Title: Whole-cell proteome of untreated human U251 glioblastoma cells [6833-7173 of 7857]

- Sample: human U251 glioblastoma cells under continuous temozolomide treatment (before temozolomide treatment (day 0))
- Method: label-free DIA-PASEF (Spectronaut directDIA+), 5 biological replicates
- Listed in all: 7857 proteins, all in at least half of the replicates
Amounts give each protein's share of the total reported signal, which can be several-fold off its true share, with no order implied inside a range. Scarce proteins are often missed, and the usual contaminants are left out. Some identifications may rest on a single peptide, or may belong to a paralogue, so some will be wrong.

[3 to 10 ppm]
- ABHD6
- ADCK5
- AKR1B10
- ALKBH2
- AMMECR1L
- ANKH
- ANKIB1
- ANKRD50
- AP4E1
- APBA3
- ARHGEF10L
- ARHGEF17
- ARHGEF37
- ARSL
- ASNSD1
- ATAD5
- ATP11A
- ATRN
- AZI2
- BBS7
- BOC
- BRD9
- BRPF1
- C1orf174
- C6orf47
- CAMSAP3
- CAPN15
- CASC3
- CASP8AP2
- CBX2
- CCDC117
- CCNH
- CCNY
- CCPG1
- CDH11
- CDK19
- CDON
- CENPU
- CEP170B
- CEP192
- CFAP36
- CFAP410
- CHCHD6
- CHPF
- CIBAR1
- CLCN6
- CLSPN
- CNKSR2
- CNNM4
- COBLL1
- COLGALT2
- CRCP
- CREB5
- CROCC
- CRTC3
- CSGALNACT2
- CSNK1G2
- CSPG5
- CTBS
- CTNNBIP1
- CUL7
- CYB561A3
- CYB5R4
- CYP27A1
- CYP2U1
- DAB2IP
- DALRD3
- DCAF5
- DCTN5
- DDHD2
- DDX55
- DDX59
- DENND4B
- DENND5A
- DEPDC5
- DERL2
- DESI1
- DGCR2
- DICER1
- DNAAF2
- DNAH17
- DNAJB9
- DNAJC25
- DOLK
- DOT1L
- DPH7
- DSG2
- DTNA
- DUSP22
- DYNC2H1
- DYNC2I1
- ECM1
- EFCAB14
- ENTR1
- ERGIC2
- ETV3
- EYA4
- FAM171A1
- FAM221A
- FAM76A
- FAM83G
- FAM9C/FAM9B
- FBXL4
- FCHO2
- FHIP2B
- FKRP
- FOXO6
- FUNDC1
- FZR1
- GAP43
- GAS2L3
- GAS6
- GET1
- GLMN
- GNGT1
- GOLGA1
- GPATCH2
- GPCPD1
- GRAMD1B
- GTF2H2
- GXYLT1
- HDAC10
- HDAC8
- HEATR5A
- HGF
- HMGXB4
- HOMER2
- HOOK2
- ID3
- IFI30
- IFI44
- IMPACT
- INPP5B
- IPMK
- IRF3
- ITGB1BP1
- ITPKB
- JAGN1
- JPH2
- JUP
- KANSL3
- KCTD18
- KDM6A
- KIF18A
- KIF1A
- KLHL21
- KLHL42
- LAMA1
- LAMTOR4
- LDLRAP1
- LIN9
- LIX1L
- LOXL4
- LRIF1
- LRRC57
- LRRC8E
- MAGED1
- MAP1A
- MAP3K6
- MARF1
- MBD2
- MBOAT2
- MCRS1
- METAP1D
- MEX3C
- MIB2
- MRTFA
- MSI1
- MSL2
- MTERF1
- MTFMT
- MTMR3
- MYO10
- NAT9
- NBEAL1
- NEXN
- NGFR
- NGRN
- NISCH
- NLRX1
- NMT2
- NTAN1
- NXPE3
- OFD1
- OSCP1
- OXLD1
- P2RX4
- PALMD
- PAPSS2
- PARD6A
- PCSK5
- PDE4D
- PDGFRA
- PEX10
- PEX12
- PEX16
- PHF20
- PI4K2B
- PIGQ
- PIK3C2B
- PITX1/PITX2
- PKD2
- PLAUR
- PLD2
- PLXNA3
- PNISR
- PNLIPRP2
- POLR2D
- POLR3D
- POMGNT1
- POT1
- PPP2CA
- PPP2R3C
- PPTC7
- PRKAB2
- PRMT9
- PRR12
- PRSS12
- PRSS23
- PTOV1
- PTPRJ
- RAB28
- RAB2B
- RAB36
- RAB3B
- RAD51AP1
- RALGPS2
- RASA3
- RASSF8
- RBIS
- RC3H1
- RCAN1
- RCOR2
- RERE
- REV3L
- RFWD3
- RGS14
- RHBDD3
- RLIM
- RMDN2
- RNF11
- RNF130
- RNF169
- RNF220
- RNF26
- RNF6
- RNF8
- RPP25L
- RRN3
- SAMD4B
- SCAP
- SCAPER
- SDR39U1
- SENP6
- SERGEF
- SESN2
- SESTD1
- SETMAR
- SH2B1
- SH3BP5L
- SIAH2/SIAH1
- SKA1
- SLC22A23
- SLC2A6
- SLC2A8
- SLC35A2
- SLC35E2B
- SLC46A1
- SLC47A1
- SLCO3A1
- SMYD4
- SNAPC1
- SNX24
- SP140L
- SP2
- SPAG1
- SPATA2L
- SPPL2B
- SREBF1
- SREBF2
- SSH2
- STARD3
- SULT1A3/SULT1A4/SULT1A1/…
- SYTL2
- TAB3
- TAF3
- TARBP2
- TBC1D22B
- TBC1D8
- TDRD3
- TEX30
- TFPT
- TIPIN
- TMBIM6
- TMCO4
- TMED3
- TMEM131
- TMEM14C
- TMEM222
- TMEM39B
- TMEM59
- TMEM62
- TNKS
- TOMM5
- TPRN
- TRIM13
- TRIM14
- TRNAU1AP
- TRPM4
- TRPM7
- TSHZ3
- TSPYL2
- TXNDC12
- TYSND1
- UBE3D
- UBOX5
- ULK1
- USP32
- UVRAG
- VGLL4
- VPS13D
- WDR19
- WDSUB1
- WWC2
- XRCC3
- YEATS2
- YOD1
- ZBTB4
- ZDHHC14
- ZFP64
- ZFYVE27
- ZMIZ2
- ZNF121
- ZNF16
- ZNF324
- ZNF512B
- ZNF629
- ZNF827
- ZNHIT3
- ZRSR2
- ZXDC